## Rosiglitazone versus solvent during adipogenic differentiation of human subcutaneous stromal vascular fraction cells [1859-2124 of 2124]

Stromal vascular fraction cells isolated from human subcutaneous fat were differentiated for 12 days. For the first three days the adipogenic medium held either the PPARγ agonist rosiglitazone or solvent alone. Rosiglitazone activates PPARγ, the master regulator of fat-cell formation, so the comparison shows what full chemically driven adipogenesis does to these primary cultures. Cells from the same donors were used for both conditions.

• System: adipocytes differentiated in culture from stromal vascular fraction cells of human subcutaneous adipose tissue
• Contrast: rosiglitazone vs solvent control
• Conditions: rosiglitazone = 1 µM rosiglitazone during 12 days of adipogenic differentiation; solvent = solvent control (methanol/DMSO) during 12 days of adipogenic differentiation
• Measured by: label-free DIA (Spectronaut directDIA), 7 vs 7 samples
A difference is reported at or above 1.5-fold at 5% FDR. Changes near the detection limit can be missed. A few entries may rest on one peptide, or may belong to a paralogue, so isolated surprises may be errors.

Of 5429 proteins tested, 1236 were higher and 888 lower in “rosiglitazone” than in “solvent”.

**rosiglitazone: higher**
• Mth938 domain-containing protein (AAMDC) [Q9H7C9]; 1.9×, q=0.0005
• Long-chain fatty acid transport protein 4 (SLC27A4) [Q6P1M0]; 1.9×, q=0.0001
• Echinoderm microtubule-associated protein-like 2 (EML2) [O95834]; 1.9×, q=0.0001
• NADH dehydrogenase [ubiquinone] iron-sulfur protein 4, mitochondrial (NDUFS4) [O43181]; 1.9×, q=0.0002
• Dual specificity protein phosphatase 23 (DUSP23) [Q9BVJ7]; 1.9×, q=0.002
• Band 4.1-like protein 1 (EPB41L1) [Q9H4G0]; 1.9×, q=3e-05
• Acyl-coenzyme A thioesterase MBLAC2 (MBLAC2) [Q68D91]; 1.9×, q=0.002
• Flavin reductase (NADPH) (BLVRB) [P30043]; 1.9×, q=0.0004
• Testis-expressed protein 264 (TEX264) [Q9Y6I9]; 1.9×, q=0.0003
• OCIA domain-containing protein 1 (OCIAD1) [Q9NX40]; 1.9×, q=0.0002
• Coiled-coil-helix-coiled-coil-helix domain-containing protein 2 (CHCHD2) [Q9Y6H1]; 1.9×, q=0.004
• Lysophosphatidic acid phosphatase type 6 (ACP6) [Q9NPH0]; 1.9×, q=0.02
• NADH-ubiquinone oxidoreductase chain 2 (MT-ND2) [P03891]; 1.9×, q=0.02
• DnaJ homolog subfamily B member 12 (DNAJB12) [Q9NXW2]; 1.9×, q=0.0002
• Phosphatidate cytidylyltransferase, mitochondrial (TAMM41) [Q96BW9]; 1.9×, q=0.003
• Plasminogen receptor (KT) (PLGRKT) [Q9HBL7]; 1.9×, q=4e-05
• BOS complex subunit NOMO3 (NOMO3) [P69849]; 1.9×, q=3e-05
• NAD kinase (NADK) [O95544]; 1.9×, q=0.01
• DIS3-like exonuclease 2 (DIS3L2) [Q8IYB7]; 1.9×, q=0.002
• Nicotinamide/nicotinic acid mononucleotide adenylyltransferase 1 (NMNAT1) [Q9HAN9]; 1.9×, q=0.0007
• Transmembrane protein 245 (TMEM245) [Q9H330]; 1.9×, q=0.0004
• 5'-nucleotidase domain-containing protein 1 (NT5DC1) [Q5TFE4]; 1.9×, q=0.0002
• CYFIP-related Rac1 interactor B (CYRIB) [Q9NUQ9]; 1.9×, q=0.0004
• Glutathione S-transferase Mu 2 (GSTM2) [P28161]; 1.9×, q=0.0002
• MICOS complex subunit MIC13 (MICOS13) [Q5XKP0]; 1.9×, q=0.0002
• Haloacid dehalogenase-like hydrolase domain-containing protein 3 (HDHD3) [Q9BSH5]; 1.9×, q=0.0007
• Carnitine O-palmitoyltransferase 1, muscle isoform (CPT1B) [Q92523]; 1.9×, q=0.03
• ER membrane protein complex subunit 6 (EMC6) [Q9BV81]; 1.8×, q=8e-05
• Serine/threonine-protein kinase tousled-like 2 (TLK2) [Q86UE8]; 1.8×, q=0.03
• High mobility group nucleosome-binding domain-containing protein 5 (HMGN5) [P82970]; 1.8×, q=0.02
• Ribosome biogenesis protein NSA2 homolog (NSA2) [O95478]; 1.8×, q=0.005
• Transmembrane emp24 domain-containing protein 5 (TMED5) [Q9Y3A6]; 1.8×, q=0.0002
• Secernin-3 (SCRN3) [Q0VDG4]; 1.8×, q=0.0001
• Dickkopf-related protein 1 (DKK1) [O94907]; 1.8×, q=0.002
• Cytochrome c oxidase subunit 6B1 (COX6B1) [P14854]; 1.8×, q=0.01
• Ephrin-B1 (EFNB1) [P98172]; 1.8×, q=4e-05
• Gephyrin (GPHN) [Q9NQX3]; 1.8×, q=0.0002
• Wings apart-like protein homolog (WAPL) [Q7Z5K2]; 1.8×, q=0.02
• Dephospho-CoA kinase domain-containing protein (DCAKD) [Q8WVC6]; 1.8×, q=0.01
• Anamorsin (CIAPIN1) [Q6FI81]; 1.8×, q=1e-05
• Non-selective voltage-gated ion channel VDAC1 (VDAC1) [P21796]; 1.8×, q=0.0002
• Spondin-1 (SPON1) [Q9HCB6]; 1.8×, q=0.01
• E3 ubiquitin-protein ligase MARCHF5 (MARCHF5) [Q9NX47]; 1.8×, q=0.0003
• Angio-associated migratory cell protein (AAMP) [Q13685]; 1.8×, q=0.004
• Peptidyl-tRNA hydrolase 2, mitochondrial (PTRH2) [Q9Y3E5]; 1.8×, q=0.001
• Mitochondrial Rho GTPase 2 (RHOT2) [Q8IXI1]; 1.8×, q=2e-05
• Caspase-7 (CASP7) [P55210]; 1.8×, q=0.0005
• BAG family molecular chaperone regulator 5 (BAG5) [Q9UL15]; 1.8×, q=0.0002
• Coiled-coil domain-containing protein 134 (CCDC134) [Q9H6E4]; 1.8×, q=0.0006
• Plexin-A4 (PLXNA4) [Q9HCM2]; 1.8×, q=0.005
• All-trans-retinol dehydrogenase [NAD(+)] ADH4 (ADH4) [P08319]; 1.8×, q=0.009
• Acyl-coenzyme A diphosphatase NUDT19 (NUDT19) [A8MXV4]; 1.8×, q=0.0002
• ORM1-like protein 2 (ORMDL2) [Q53FV1]; 1.8×, q=7e-05
• Myosin-14 (MYH14) [Q7Z406]; 1.8×, q=0.0006
• NADH-ubiquinone oxidoreductase chain 5 (MT-ND5) [P03915]; 1.8×, q=0.0001
• Thymocyte nuclear protein 1 (THYN1) [Q9P016]; 1.8×, q=0.006
• N-acetylglucosamine-6-phosphate deacetylase (AMDHD2) [Q9Y303]; 1.8×, q=0.002
• BOS complex subunit NOMO1 (NOMO1) [Q15155]; 1.8×, q=0.002
• 11-beta-hydroxysteroid dehydrogenase 1 (HSD11B1) [P28845]; 1.8×, q=0.002
• Deoxynucleoside triphosphate triphosphohydrolase SAMHD1 (SAMHD1) [Q9Y3Z3]; 1.8×, q=0.04
• Mitochondrial transcription rescue factor 1 (MTRES1) [Q9P0P8]; 1.8×, q=0.007
• Cytosolic non-specific dipeptidase (CNDP2) [Q96KP4]; 1.8×, q=2e-05
• 55 kDa erythrocyte membrane protein (MPP1) [Q00013]; 1.8×, q=0.0007
• Alpha-2-macroglobulin receptor-associated protein (LRPAP1) [P30533]; 1.8×, q=4e-05
• Probable arginine--tRNA ligase, mitochondrial (RARS2) [Q5T160]; 1.8×, q=0.0009
• Electrogenic aspartate/glutamate antiporter SLC25A12, mitochondrial (SLC25A12) [O75746]; 1.8×, q=2e-05
• Protoporphyrinogen oxidase (PPOX) [P50336]; 1.8×, q=0.0002
• Tetratricopeptide repeat protein 39C (TTC39C) [Q8N584]; 1.8×, q=0.001
• cAMP-dependent protein kinase type II-alpha regulatory subunit (PRKAR2A) [P13861]; 1.8×, q=0.0007
• Protein YIPF6 (YIPF6) [Q96EC8]; 1.8×, q=0.0004
• Piezo-type mechanosensitive ion channel component 1 (PIEZO1) [Q92508]; 1.8×, q=0.0005
• Ankyrin repeat domain-containing protein SOWAHC (SOWAHC) [Q53LP3]; 1.8×, q=0.002
• Inositol polyphosphate 4-phosphatase type II (INPP4B) [O15327]; 1.8×, q=0.03
• Proteasome assembly chaperone 4 (PSMG4) [Q5JS54]; 1.8×, q=0.008
• Small ribosomal subunit protein mS40 (MRPS18B) [Q9Y676]; 1.8×, q=0.0008
• Phosphatidylinositol 3-kinase regulatory subunit alpha (PIK3R1) [P27986]; 1.8×, q=0.0002
• Small COPII coat GTPase SAR1A (SAR1A) [Q9NR31]; 1.7×, q=0.001
• Leucyl-cystinyl aminopeptidase (LNPEP) [Q9UIQ6]; 1.7×, q=0.0004
• Serine beta-lactamase-like protein LACTB, mitochondrial (LACTB) [P83111]; 1.7×, q=0.002
• Membrane-associated progesterone receptor component 1 (PGRMC1) [O00264]; 1.7×, q=0.01
• Serine hydrolase RBBP9 (RBBP9) [O75884]; 1.7×, q=0.001
• Glycogen phosphorylase, muscle form (PYGM) [P11217]; 1.7×, q=0.0002
• Cleavage stimulation factor subunit 2 (CSTF2) [P33240]; 1.7×, q=0.02
• Etoposide-induced protein 2.4 homolog (EI24) [O14681]; 1.7×, q=0.0007
• Trafficking protein particle complex subunit 10 (TRAPPC10) [P48553]; 1.7×, q=0.02
• Tumor protein p63-regulated gene 1-like protein (TPRG1L) [Q5T0D9]; 1.7×, q=0.003
• Small COPII coat GTPase SAR1B (SAR1B) [Q9Y6B6]; 1.7×, q=6e-05
• Endosialin (CD248) [Q9HCU0]; 1.7×, q=3e-05
• ATPase family AAA domain-containing protein 3A (ATAD3A) [Q9NVI7]; 1.7×, q=8e-05
• ORM1-like protein 3 (ORMDL3) [Q8N138]; 1.7×, q=0.0002
• Protein TMED8 (TMED8) [Q6PL24]; 1.7×, q=0.001
• NADH-ubiquinone oxidoreductase chain 6 (MT-ND6) [P03923]; 1.7×, q=0.007
• NCK-interacting protein with SH3 domain (NCKIPSD) [Q9NZQ3]; 1.7×, q=0.005
• NPC intracellular cholesterol transporter 2 (NPC2) [P61916]; 1.7×, q=0.004
• DNA-directed RNA polymerase I subunit RPA49 (POLR1E) [Q9GZS1]; 1.7×, q=0.03
• Tyrosine-protein kinase Fer (FER) [P16591]; 1.7×, q=0.03
• Polypeptide N-acetylgalactosaminyltransferase 2 (GALNT2) [Q10471]; 1.7×, q=2e-05
• WW domain-binding protein 2 (WBP2) [Q969T9]; 1.7×, q=0.001
• Plasma membrane calcium-transporting ATPase 4 (ATP2B4) [P23634]; 1.7×, q=0.0005
• Ceramide transfer protein (CERT1) [Q9Y5P4]; 1.7×, q=0.001
• Cytosolic iron-sulfur assembly component 2A (CIAO2A) [Q9H5X1]; 1.7×, q=0.004
• UDP-glucose 4-epimerase (GALE) [Q14376]; 1.7×, q=7e-05
• Fructose-bisphosphate aldolase A (ALDOA) [P04075]; 1.7×, q=0.0009
• Bifunctional UDP-N-acetylglucosamine 2-epimerase/N-acetylmannosamine kinase (GNE) [Q9Y223]; 1.7×, q=0.007
• Endoplasmic reticulum junction formation protein lunapark (LNPK) [Q9C0E8]; 1.7×, q=0.001
• BRCA2 and CDKN1A-interacting protein (BCCIP) [Q9P287]; 1.7×, q=0.0004
• Protein adenylyltransferase SelO, mitochondrial (SELENOO) [Q9BVL4]; 1.7×, q=0.01
• Integrator complex assembly factor BRAT1 (BRAT1) [Q6PJG6]; 1.7×, q=0.007
• Flavin-containing monooxygenase 3 (FMO3) [P31513]; 1.7×, q=0.005
• Protein sprouty homolog 4 (SPRY4) [Q9C004]; 1.7×, q=0.003
• Transcription factor COE4 (EBF4) [Q9BQW3]; 1.7×, q=0.04
• Quinone oxidoreductase PIG3 (TP53I3) [Q53FA7]; 1.7×, q=0.0002
• Prolyl endopeptidase-like (PREPL) [Q4J6C6]; 1.7×, q=0.01
• KICSTOR complex protein kaptin (KPTN) [Q9Y664]; 1.7×, q=0.02
• Protein sel-1 homolog 2 (SEL1L2) [Q5TEA6]; 1.7×, q=0.002
• Nucleotide exchange factor SIL1 (SIL1) [Q9H173]; 1.7×, q=0.0002
• Cytosol aminopeptidase (LAP3) [P28838]; 1.7×, q=4e-05
• Delta-aminolevulinic acid dehydratase (ALAD) [P13716]; 1.7×, q=0.0001
• ATP-binding cassette sub-family D member 3 (ABCD3) [P28288]; 1.7×, q=0.001
• Heme-binding protein 2 (HEBP2) [Q9Y5Z4]; 1.7×, q=0.0008
• Histone-lysine N-methyltransferase SMYD3 (SMYD3) [Q9H7B4]; 1.7×, q=0.02
• Supervillin (SVIL) [O95425]; 1.7×, q=0.002
• Glutathione S-transferase Mu 1 (GSTM1) [P09488]; 1.7×, q=0.005
• Sialate O-acetylesterase (SIAE) [Q9HAT2]; 1.7×, q=0.0009
• Amphiphysin (AMPH) [P49418]; 1.7×, q=0.0003
• Heat shock protein HSP 90-alpha A2 (HSP90AA2P) [Q14568]; 1.7×, q=0.02
• NADH-cytochrome b5 reductase 1 (CYB5R1) [Q9UHQ9]; 1.7×, q=7e-05
• Kelch repeat and BTB domain-containing protein 11 (KBTBD11) [O94819]; 1.7×, q=0.02
• Microtubule-associated protein RP/EB family member 3 (MAPRE3) [Q9UPY8]; 1.7×, q=0.002
• Annexin A6 (ANXA6) [P08133]; 1.7×, q=0.0002
• Acyl-CoA-binding domain-containing protein 5 (ACBD5) [Q5T8D3]; 1.7×, q=0.002
• Peroxisomal membrane protein 11B (PEX11B) [O96011]; 1.7×, q=0.0002
• Chloride channel CLIC-like protein 1 (CLCC1) [Q96S66]; 1.7×, q=0.0002
• Glycerol-3-phosphate dehydrogenase, mitochondrial (GPD2) [P43304]; 1.7×, q=1e-05
• Son of sevenless homolog 1 (SOS1) [Q07889]; 1.7×, q=9e-05
• Cleavage and polyadenylation specificity factor subunit 2 (CPSF2) [Q9P2I0]; 1.7×, q=0.02
• Trafficking protein particle complex subunit 6B (TRAPPC6B) [Q86SZ2]; 1.7×, q=0.003
• Phosphatidylserine synthase 2 (PTDSS2) [Q9BVG9]; 1.7×, q=0.0002
• Protein phosphatase 1B (PPM1B) [O75688]; 1.7×, q=0.001
• Endoplasmic reticulum aminopeptidase 1 (ERAP1) [Q9NZ08]; 1.7×, q=0.0001
• Peptidyl-prolyl cis-trans isomerase NIMA-interacting 1 (PIN1) [Q13526]; 1.7×, q=0.006
• NAD kinase 2, mitochondrial (NADK2) [Q4G0N4]; 1.7×, q=0.0001
• E3 ubiquitin-protein ligase TRIM32 (TRIM32) [Q13049]; 1.7×, q=0.02
• Ubiquitin carboxyl-terminal hydrolase 4 (USP4) [Q13107]; 1.7×, q=0.003
• Sentrin-specific protease 6 (SENP6) [Q9GZR1]; 1.6×, q=0.001
• Uncharacterized protein C11orf42 (C11orf42) [Q8N5U0]; 1.6×, q=0.05
• Mitochondrial fission 1 protein (FIS1) [Q9Y3D6]; 1.6×, q=9e-05
• Pyrroline-5-carboxylate reductase 3 (PYCR3) [Q53H96]; 1.6×, q=0.0007
• DENN domain-containing protein 4C (DENND4C) [Q5VZ89]; 1.6×, q=0.001
• 3'(2'),5'-bisphosphate nucleotidase 1 (BPNT1) [O95861]; 1.6×, q=0.0002
• Transmembrane protein 230 (TMEM230) [Q96A57]; 1.6×, q=0.0001
• Quinone oxidoreductase (CRYZ) [Q08257]; 1.6×, q=0.0008
• Acylphosphatase-1 (ACYP1) [P07311]; 1.6×, q=0.02
• Sideroflexin-1 (SFXN1) [Q9H9B4]; 1.6×, q=4e-05
• Phosphatidylglycerophosphatase and protein-tyrosine phosphatase 1 (PTPMT1) [Q8WUK0]; 1.6×, q=0.02
• CD82 antigen (CD82) [P27701]; 1.6×, q=0.01
• Zinc finger Ran-binding domain-containing protein 2 (ZRANB2) [O95218]; 1.6×, q=0.005
• EH domain-containing protein 2 (EHD2) [Q9NZN4]; 1.6×, q=0.0002
• Mitochondrial antiviral-signaling protein (MAVS) [Q7Z434]; 1.6×, q=3e-05
• Uroporphyrinogen decarboxylase (UROD) [P06132]; 1.6×, q=3e-05
• Obscurin-like protein 1 (OBSL1) [O75147]; 1.6×, q=0.007
• Reticulon-4 (RTN4) [Q9NQC3]; 1.6×, q=0.004
• 28S rRNA (cytosine(4447)-C(5))-methyltransferase (NOP2) [P46087]; 1.6×, q=0.001
• Inverted formin-2 (INF2) [Q27J81]; 1.6×, q=0.0001
• Nucleoside diphosphate kinase 6 (NME6) [O75414]; 1.6×, q=0.04
• ATP synthase peripheral stalk subunit d, mitochondrial (ATP5PD) [O75947]; 1.6×, q=0.004
• Uncharacterized protein CXorf38 (CXorf38) [Q8TB03]; 1.6×, q=0.01
• Inosine triphosphate pyrophosphatase (ITPA) [Q9BY32]; 1.6×, q=0.0002
• Fibulin-2 (FBLN2) [P98095]; 1.6×, q=0.04
• Sterol regulatory element-binding protein cleavage-activating protein (SCAP) [Q12770]; 1.6×, q=0.02
• Cytochrome c oxidase assembly protein COX20, mitochondrial (COX20) [Q5RI15]; 1.6×, q=0.0007
• Acyl-protein thioesterase 1 (LYPLA1) [O75608]; 1.6×, q=0.0004
• Glutamine--fructose-6-phosphate aminotransferase [isomerizing] 1 (GFPT1) [Q06210]; 1.6×, q=0.002
• Acylamino-acid-releasing enzyme (APEH) [P13798]; 1.6×, q=8e-05
• Golgi phosphoprotein 3 (GOLPH3) [Q9H4A6]; 1.6×, q=0.005
• G-rich sequence factor 1 (GRSF1) [Q12849]; 1.6×, q=0.0002
• Spermatid perinuclear RNA-binding protein (STRBP) [Q96SI9]; 1.6×, q=0.03
• Phosphatidylinositol 4,5-bisphosphate 3-kinase catalytic subunit alpha isoform (PIK3CA) [P42336]; 1.6×, q=0.002
• Zinc finger ZZ-type and EF-hand domain-containing protein 1 (ZZEF1) [O43149]; 1.6×, q=0.0002
• Alpha-aminoadipic semialdehyde dehydrogenase (ALDH7A1) [P49419]; 1.6×, q=0.0001
• Ras-related protein Rab-9A (RAB9A) [P51151]; 1.6×, q=0.002
• Endoplasmic reticulum-Golgi intermediate compartment protein 2 (ERGIC2) [Q96RQ1]; 1.6×, q=0.01
• Serine/threonine-protein phosphatase 2A 65 kDa regulatory subunit A beta isoform (PPP2R1B) [P30154]; 1.6×, q=0.02
• A-kinase anchor protein 12 (AKAP12) [Q02952]; 1.6×, q=0.006
• Lysosomal acid phosphatase (ACP2) [P11117]; 1.6×, q=0.0002
• Ribosomal protein uL24-like (RPL26L1) [Q9UNX3]; 1.6×, q=0.01
• Steryl-sulfatase (STS) [P08842]; 1.6×, q=0.0005
• Small ribosomal subunit protein eS12 (RPS12) [P25398]; 1.6×, q=0.01
• Tapasin (TAPBP) [O15533]; 1.6×, q=0.0002
• Stomatin (STOM) [P27105]; 1.6×, q=0.006
• Phytanoyl-CoA dioxygenase domain-containing protein 1 (PHYHD1) [Q5SRE7]; 1.6×, q=0.0009
• Metaxin-1 (MTX1) [Q13505]; 1.6×, q=4e-05
• Receptor expression-enhancing protein 5 (REEP5) [Q00765]; 1.6×, q=8e-05
• WD repeat-containing protein 7 (WDR7) [Q9Y4E6]; 1.6×, q=0.001
• (Lyso)-N-acylphosphatidylethanolamine lipase (ABHD4) [Q8TB40]; 1.6×, q=0.003
• Ribonuclease P protein subunit p25-like protein (RPP25L) [Q8N5L8]; 1.6×, q=0.001
• La-related protein 4 (LARP4) [Q71RC2]; 1.6×, q=0.0004
• ATPase family AAA domain-containing protein 3B (ATAD3B) [Q5T9A4]; 1.6×, q=0.02
• Syntaxin-18 (STX18) [Q9P2W9]; 1.6×, q=0.003
• Calcium-transporting ATPase type 2C member 1 (ATP2C1) [P98194]; 1.6×, q=0.001
• Translocation protein SEC62 (SEC62) [Q99442]; 1.6×, q=0.0002
• Lysosomal Pro-X carboxypeptidase (PRCP) [P42785]; 1.6×, q=0.001
• Methylated-DNA--protein-cysteine methyltransferase (MGMT) [P16455]; 1.6×, q=0.006
• Protein farnesyltransferase subunit beta (FNTB) [P49356]; 1.6×, q=0.0004
• CUGBP Elav-like family member 2 (CELF2) [O95319]; 1.6×, q=0.005
• Tissue factor (F3) [P13726]; 1.6×, q=0.02
• Bcl-2 homologous antagonist/killer (BAK1) [Q16611]; 1.6×, q=0.02
• 5-hydroxymethyl-dUMP N-hydrolase (DNPH1) [O43598]; 1.6×, q=0.0006
• Peroxiredoxin-5, mitochondrial (PRDX5) [P30044]; 1.6×, q=0.0009
• Anoctamin-6 (ANO6) [Q4KMQ2]; 1.6×, q=0.001
• Guanine nucleotide-binding protein G(s) subunit alpha isoforms short (GNAS) [P63092]; 1.6×, q=0.001
• DNA-directed RNA polymerase II subunit RPB7 (POLR2G) [P62487]; 1.6×, q=0.02
• Apolipoprotein L2 (APOL2) [Q9BQE5]; 1.6×, q=0.0004
• Prostaglandin reductase 1 (PTGR1) [Q14914]; 1.6×, q=0.002
• Rho guanine nucleotide exchange factor 6 (ARHGEF6) [Q15052]; 1.6×, q=0.0002
• Aspartate aminotransferase, mitochondrial (GOT2) [P00505]; 1.6×, q=8e-05
• Exosome complex component RRP43 (EXOSC8) [Q96B26]; 1.6×, q=0.004
• Rab9 effector protein with kelch motifs (RABEPK) [Q7Z6M1]; 1.6×, q=0.009
• Adenylate kinase isoenzyme 1 (AK1) [P00568]; 1.5×, q=0.002
• 2',3'-cyclic-nucleotide 3'-phosphodiesterase (CNP) [P09543]; 1.5×, q=0.0003
• CD151 antigen (CD151) [P48509]; 1.5×, q=0.001
• High affinity copper uptake protein 1 (SLC31A1) [O15431]; 1.5×, q=0.01
• Protein OS-9 (OS9) [Q13438]; 1.5×, q=0.02
• Aldehyde dehydrogenase family 16 member A1 (ALDH16A1) [Q8IZ83]; 1.5×, q=0.0001
• Single-stranded DNA-binding protein, mitochondrial (SSBP1) [Q04837]; 1.5×, q=0.0006
• ATP-dependent 6-phosphofructokinase, muscle type (PFKM) [P08237]; 1.5×, q=0.0002
• Methylmalonyl-CoA epimerase, mitochondrial (MCEE) [Q96PE7]; 1.5×, q=0.02
• Mitochondrial enolase superfamily member 1 (ENOSF1) [Q7L5Y1]; 1.5×, q=0.03
• Small integral membrane protein 12 (SMIM12) [Q96EX1]; 1.5×, q=0.03
• RING-box protein 2 (RNF7) [Q9UBF6]; 1.5×, q=0.007
• SH3 domain-containing kinase-binding protein 1 (SH3KBP1) [Q96B97]; 1.5×, q=0.0009
• Protein AAR2 homolog (AAR2) [Q9Y312]; 1.5×, q=0.03
• Galactose-1-phosphate uridylyltransferase (GALT) [P07902]; 1.5×, q=0.002
• Cyclin-dependent kinase 9 (CDK9) [P50750]; 1.5×, q=0.002
• Transmembrane protein 33 (TMEM33) [P57088]; 1.5×, q=6e-05
• Ras-related protein Rab-1A (RAB1A) [P62820]; 1.5×, q=0.0002
• DnaJ homolog subfamily C member 11 (DNAJC11) [Q9NVH1]; 1.5×, q=0.0003
• Serum paraoxonase/arylesterase 2 (PON2) [Q15165]; 1.5×, q=0.001
• Syntaxin-10 (STX10) [O60499]; 1.5×, q=0.005
• Large ribosomal subunit protein mL53 (MRPL53) [Q96EL3]; 1.5×, q=0.009
• NADH dehydrogenase [ubiquinone] flavoprotein 2, mitochondrial (NDUFV2) [P19404]; 1.5×, q=0.02
• Lysophosphatidylserine lipase ABHD12 (ABHD12) [Q8N2K0]; 1.5×, q=0.02
• Dol-P-Man:Man(5)GlcNAc(2)-PP-Dol alpha-1,3-mannosyltransferase (ALG3) [Q92685]; 1.5×, q=0.04
• Ras-related protein Rab-43 (RAB43) [Q86YS6]; 1.5×, q=0.008
• Ribosomal protein eL42-like (RPL36AL) [Q969Q0]; 1.5×, q=0.02
• Copine-3 (CPNE3) [O75131]; 1.5×, q=0.0002
• ER degradation-enhancing alpha-mannosidase-like protein 3 (EDEM3) [Q9BZQ6]; 1.5×, q=0.001
• GPI-anchor transamidase component PIGS (PIGS) [Q96S52]; 1.5×, q=0.002
• Queuine tRNA-ribosyltransferase catalytic subunit 1 (QTRT1) [Q9BXR0]; 1.5×, q=0.03
• Acyl-coenzyme A thioesterase 9, mitochondrial (ACOT9) [Q9Y305]; 1.5×, q=6e-05
• Phosphoinositide 3-kinase regulatory subunit 4 (PIK3R4) [Q99570]; 1.5×, q=0.0007
• Transmembrane emp24 domain-containing protein 4 (TMED4) [Q7Z7H5]; 1.5×, q=0.008
• Cerebral cavernous malformations 2 protein (CCM2) [Q9BSQ5]; 1.5×, q=0.005
• Deaminated glutathione amidase (NIT1) [Q86X76]; 1.5×, q=0.003
• ADP-dependent glucokinase (ADPGK) [Q9BRR6]; 1.5×, q=0.001
• HLA class I histocompatibility antigen, B alpha chain (HLA-B) [P01889]; 1.5×, q=0.009
• Outer mitochondrial transmembrane helix translocase (ATAD1) [Q8NBU5]; 1.5×, q=0.0004
• BLOC-1-related complex subunit 5 (BORCS5) [Q969J3]; 1.5×, q=0.004
• Cytosolic arginine sensor for mTORC1 subunit 2 (CASTOR2) [A6NHX0]; 1.5×, q=0.04
• NADH dehydrogenase [ubiquinone] iron-sulfur protein 8, mitochondrial (NDUFS8) [O00217]; 1.5×, q=0.03
• V-type proton ATPase subunit S1 (ATP6AP1) [Q15904]; 1.5×, q=0.003
• FYVE, RhoGEF and PH domain-containing protein 4 (FGD4) [Q96M96]; 1.5×, q=0.01
• Protein FAN (NSMAF) [Q92636]; 1.5×, q=0.01
• Basigin (BSG) [P35613]; 1.5×, q=0.0005
• Protein zyg-11 homolog B (ZYG11B) [Q9C0D3]; 1.5×, q=0.009
• Synaptopodin (SYNPO) [Q8N3V7]; 1.5×, q=0.007